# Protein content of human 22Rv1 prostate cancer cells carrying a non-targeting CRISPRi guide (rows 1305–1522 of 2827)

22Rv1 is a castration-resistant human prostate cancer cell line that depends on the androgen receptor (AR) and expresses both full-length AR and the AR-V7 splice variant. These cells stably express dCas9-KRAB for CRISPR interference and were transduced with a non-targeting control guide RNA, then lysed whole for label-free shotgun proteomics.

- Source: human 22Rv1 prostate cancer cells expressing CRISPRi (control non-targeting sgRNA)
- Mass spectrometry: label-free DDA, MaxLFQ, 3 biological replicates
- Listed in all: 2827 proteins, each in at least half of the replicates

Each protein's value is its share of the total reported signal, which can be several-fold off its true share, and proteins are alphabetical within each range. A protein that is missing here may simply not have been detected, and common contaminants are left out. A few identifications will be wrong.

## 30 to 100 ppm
- ACAA1 (3-ketoacyl-CoA thiolase, peroxisomal)
- ACO1 (Cytoplasmic aconitate hydratase)
- ACOT7 (Cytosolic acyl coenzyme A thioester hydrolase)
- ACTN1 (Alpha-actinin-1)
- ADI1 (Acireductone dioxygenase)
- ALDH1B1 (Aldehyde dehydrogenase X, mitochondrial)
- ANKHD1 (Ankyrin repeat and KH domain-containing protein 1)
- ANXA11 (Annexin A11)
- AP2A1 (AP-2 complex subunit alpha-1)
- ARFIP1 (Arfaptin-1)
- ARL6IP5 (PRA1 family protein 3)
- ARMT1 (Damage-control phosphatase ARMT1)
- ASRGL1 (Isoaspartyl peptidase/L-asparaginase)
- ATP13A1 (Endoplasmic reticulum transmembrane helix translocase)
- ATP5F1D (ATP synthase F(1) complex subunit delta, mitochondrial)
- ATP6V0D1 (V-type proton ATPase subunit d 1)
- ATP6V1G1 (V-type proton ATPase subunit G 1)
- ATP6V1H (V-type proton ATPase subunit H)
- ATXN10 (Ataxin-10)
- BAZ1B (Tyrosine-protein kinase BAZ1B)
- BCLAF1 (Bcl-2-associated transcription factor 1)
- BLMH (Bleomycin hydrolase)
- BMS1 (Ribosome biogenesis protein BMS1 homolog)
- BRD7 (Bromodomain-containing protein 7)
- C11orf54 (Ester hydrolase C11orf54)
- C12orf57 (Protein C10)
- CAPN1 (Calpain-1 catalytic subunit)
- CAPNS1 (Calpain small subunit 1)
- CARM1 (Histone-arginine methyltransferase CARM1)
- CASK (Peripheral plasma membrane protein CASK)
- CBS (Cystathionine beta-synthase)
- CCS (Copper chaperone for superoxide dismutase)
- CD81 (CD81 antigen)
- CDC37 (Hsp90 co-chaperone Cdc37)
- CENPV (Centromere protein V)
- CHD4 (Chromodomain-helicase-DNA-binding protein 4)
- CIAPIN1 (Anamorsin)
- CKAP5 (Cytoskeleton-associated protein 5)
- CLPX (ATP-dependent clpX-like chaperone, mitochondrial)
- CMAS (N-acylneuraminate cytidylyltransferase)
- CNP (2',3'-cyclic-nucleotide 3'-phosphodiesterase)
- COLGALT1 (Procollagen galactosyltransferase 1)
- COX17 (Cytochrome c oxidase copper chaperone)
- CRIP2 (Cysteine-rich protein 2)
- CROT (Peroxisomal carnitine O-octanoyltransferase)
- CRYBG1 (Beta/gamma crystallin domain-containing protein 1)
- CSNK1A1 (Casein kinase I isoform alpha)
- CTR9 (RNA polymerase-associated protein CTR9 homolog)
- CTSC (Dipeptidyl peptidase 1)
- CUTA (Protein CutA)
- DARS2 (Aspartate--tRNA ligase, mitochondrial)
- DCP1A (mRNA-decapping enzyme 1A)
- DDRGK1 (DDRGK domain-containing protein 1)
- DDX42 (ATP-dependent RNA helicase DDX42)
- DGKZ (Diacylglycerol kinase zeta)
- DHX36 (ATP-dependent DNA/RNA helicase DHX36)
- DLG1 (Disks large homolog 1)
- DLGAP4 (Disks large-associated protein 4)
- DNMT1 (DNA (cytosine-5)-methyltransferase 1)
- ECPAS (Proteasome adapter and scaffold protein ECM29)
- EDC4 (Enhancer of mRNA-decapping protein 4)
- EHBP1 (EH domain-binding protein 1)
- EIF3M (Eukaryotic translation initiation factor 3 subunit M)
- ETF1 (Eukaryotic peptide chain release factor subunit 1)
- EXOSC4 (Exosome complex component RRP41)
- FKBP10 (Peptidyl-prolyl cis-trans isomerase FKBP10)
- FOXA1 (Hepatocyte nuclear factor 3-alpha)
- GALK1 (Galactokinase)
- GAR1 (H/ACA ribonucleoprotein complex subunit 1)
- GFM1 (Elongation factor G, mitochondrial)
- GIT1 (ARF GTPase-activating protein GIT1)
- GOLM1 (Golgi membrane protein 1)
- GRSF1 (G-rich sequence factor 1)
- GSTK1 (Glutathione S-transferase kappa 1)
- GTF3C1 (General transcription factor 3C polypeptide 1)
- GYS1 (Glycogen [starch] synthase, muscle)
- H1-10 (Histone H1.10)
- HDAC2 (Histone deacetylase 2)
- HELLS (Lymphoid-specific helicase)
- HLTF (Helicase-like transcription factor)
- HNRNPA3 (Heterogeneous nuclear ribonucleoprotein A3)
- HUWE1 (E3 ubiquitin-protein ligase HUWE1)
- IPO9 (Importin-9)
- JPT2 (Jupiter microtubule associated homolog 2)
- LACTB2 (Endoribonuclease LACTB2)
- LANCL1 (Glutathione S-transferase LANCL1)
- LARP4 (La-related protein 4)
- LPP (Lipoma-preferred partner)
- LSM8 (U6 snRNA-associated Sm-like protein LSm8)
- LYPLA1 (Acyl-protein thioesterase 1)
- MACROD1 (ADP-ribose glycohydrolase MACROD1)
- MAP1B (Microtubule-associated protein 1B)
- MCMBP (Mini-chromosome maintenance complex-binding protein)
- MIA2 (Melanoma inhibitory activity protein 2)
- MLEC (Malectin)
- MME (Neprilysin)
- MOGS (Mannosyl-oligosaccharide glucosidase)
- MRPL13 (Large ribosomal subunit protein uL13m)
- MRPL24 (Large ribosomal subunit protein uL24m)
- MRPL3 (Large ribosomal subunit protein uL3m)
- MRPL38 (Large ribosomal subunit protein mL38)
- MRPL47 (Large ribosomal subunit protein uL29m)
- MRPS2 (Small ribosomal subunit protein uS2m)
- MRPS28 (Small ribosomal subunit protein bS1m)
- MRPS9 (Small ribosomal subunit protein uS9m)
- MYG1 (MYG1 exonuclease)
- MYO1C (Unconventional myosin-Ic)
- NDUFAF2 (NADH dehydrogenase [ubiquinone] 1 alpha subcomplex assembly factor 2)
- NDUFB11 (NADH dehydrogenase [ubiquinone] 1 beta subcomplex subunit 11, mitochondrial)
- NDUFB9 (NADH dehydrogenase [ubiquinone] 1 beta subcomplex subunit 9)
- NDUFS5 (NADH dehydrogenase [ubiquinone] iron-sulfur protein 5)
- NDUFV2 (NADH dehydrogenase [ubiquinone] flavoprotein 2, mitochondrial)
- NFS1 (Cysteine desulfurase)
- NIBAN2 (Protein Niban 2)
- NIT2 (Omega-amidase NIT2)
- NMT1 (Glycylpeptide N-tetradecanoyltransferase 1)
- NSUN2 (RNA cytosine C(5)-methyltransferase NSUN2)
- NT5C3A (Cytosolic 5'-nucleotidase 3A)
- NT5DC1 (5'-nucleotidase domain-containing protein 1)
- NT5DC3 (5'-nucleotidase domain-containing protein 3)
- NTPCR (Cancer-related nucleoside-triphosphatase)
- NUP43 (Nucleoporin Nup43)
- NUP50 (Nuclear pore complex protein Nup50)
- NUP54 (Nucleoporin p54)
- NUP62 (Nuclear pore glycoprotein p62)
- OAT (Ornithine aminotransferase, mitochondrial)
- PC (Pyruvate carboxylase, mitochondrial)
- PCM1 (Pericentriolar material 1 protein)
- PDCD11 (Protein RRP5 homolog)
- PEPD (Xaa-Pro dipeptidase)
- PGM2 (Phosphopentomutase)
- PHIP (PH-interacting protein)
- PITRM1 (Presequence protease, mitochondrial)
- PLOD3 (Multifunctional procollagen lysine hydroxylase and glycosyltransferase LH3)
- PMM2 (Phosphomannomutase 2)
- POFUT1 (GDP-fucose protein O-fucosyltransferase 1)
- PON2 (Serum paraoxonase/arylesterase 2)
- POP1 (Ribonucleases P/MRP protein subunit POP1)
- POR (NADPH--cytochrome P450 reductase)
- PPIF (Peptidyl-prolyl cis-trans isomerase F, mitochondrial)
- PPP1R7 (Protein phosphatase 1 regulatory subunit 7)
- PQBP1 (Polyglutamine-binding protein 1)
- PRAF2 (PRA1 family protein 2)
- PRIM1 (DNA primase small subunit)
- PRMT5 (Protein arginine N-methyltransferase 5)
- PRPF6 (Pre-mRNA-processing factor 6)
- PSMD12 (26S proteasome non-ATPase regulatory subunit 12)
- PSMD3 (26S proteasome non-ATPase regulatory subunit 3)
- PTGES2 (Prostaglandin E synthase 2)
- PUM3 (Pumilio homolog 3)
- PYGL (Glycogen phosphorylase, liver form)
- PYM1 (Partner of Y14 and mago)
- RAB35 (Ras-related protein Rab-35)
- RAB5B (Ras-related protein Rab-5B)
- RAP1B (Ras-related protein Rap-1b)
- RCN2 (Reticulocalbin-2)
- RMDN1 (Regulator of microtubule dynamics protein 1)
- RPA1 (Replication protein A 70 kDa DNA-binding subunit)
- RPL30 (Large ribosomal subunit protein eL30)
- RPL7L1 (Ribosomal protein uL30-like)
- RPRD1B (Regulation of nuclear pre-mRNA domain-containing protein 1B)
- RRBP1 (Ribosome-binding protein 1)
- RRP1B (Ribosomal RNA processing protein 1 homolog B)
- RRS1 (Ribosome biogenesis regulatory protein homolog)
- SARS1 (Serine--tRNA ligase, cytoplasmic)
- SBDS (Ribosome maturation protein SBDS)
- SCOC (Short coiled-coil protein)
- SDF2L1 (Stromal cell-derived factor 2-like protein 1)
- SEC11A (Signal peptidase complex catalytic subunit SEC11A)
- SEC13 (Protein SEC13 homolog)
- SEC16A (Protein transport protein Sec16A)
- SEPTIN8 (Septin-8)
- SF3B4 (Splicing factor 3B subunit 4)
- SFXN3 (Sideroflexin-3)
- SIGMAR1 (Sigma non-opioid intracellular receptor 1)
- SKIC8 (Superkiller complex protein 8)
- SLC1A5 (Neutral amino acid transporter B(0))
- SLC38A2 (Sodium-coupled neutral amino acid symporter 2)
- SMARCC2 (SWI/SNF complex subunit SMARCC2)
- SRP54 (Signal recognition particle subunit SRP54)
- SRP72 (Signal recognition particle subunit SRP72)
- SSU72 (RNA polymerase II subunit A C-terminal domain phosphatase SSU72)
- STAT1 (Signal transducer and activator of transcription 1-alpha/beta)
- STRN (Striatin)
- STXBP2 (Syntaxin-binding protein 2)
- SUCLA2 (Succinate--CoA ligase [ADP-forming] subunit beta, mitochondrial)
- SUGT1 (Protein SGT1 homolog)
- SURF4 (Surfeit locus protein 4)
- TCOF1 (Treacle protein)
- TFAM (Transcription factor A, mitochondrial)
- TFB2M (Dimethyladenosine transferase 2, mitochondrial)
- THYN1 (Thymocyte nuclear protein 1)
- TIMM8A (Mitochondrial import inner membrane translocase subunit Tim8 A)
- TMED9 (Transmembrane emp24 domain-containing protein 9)
- TMEM43 (Transmembrane protein 43)
- TMOD3 (Tropomodulin-3)
- TMT1A (Thiol S-methyltransferase TMT1A)
- TOMM40 (Mitochondrial import receptor subunit TOM40 homolog)
- TPMT (Thiopurine S-methyltransferase)
- TPP2 (Tripeptidyl-peptidase 2)
- TWF1 (Twinfilin-1)
- UBA6 (Ubiquitin-like modifier-activating enzyme 6)
- UBAP2 (Ubiquitin-associated protein 2)
- UFL1 (E3 UFM1-protein ligase 1)
- UFM1 (Ubiquitin-fold modifier 1)
- UGGT1 (UDP-glucose:glycoprotein glucosyltransferase 1)
- UNC45A (Protein unc-45 homolog A)
- USP7 (Ubiquitin carboxyl-terminal hydrolase 7)
- VAT1 (Synaptic vesicle membrane protein VAT-1 homolog)
- VPS26A (Vacuolar protein sorting-associated protein 26A)
- WBP11 (WW domain-binding protein 11)
- WDR43 (WD repeat-containing protein 43)
- WDR82 (WD repeat-containing protein 82)
- XPO5 (Exportin-5)
- XRCC1 (DNA repair protein XRCC1)
- YIPF4 (Protein YIPF4)
- YTHDF2 (YTH domain-containing family protein 2)
- ZC3HAV1 (Zinc finger CCCH-type antiviral protein 1)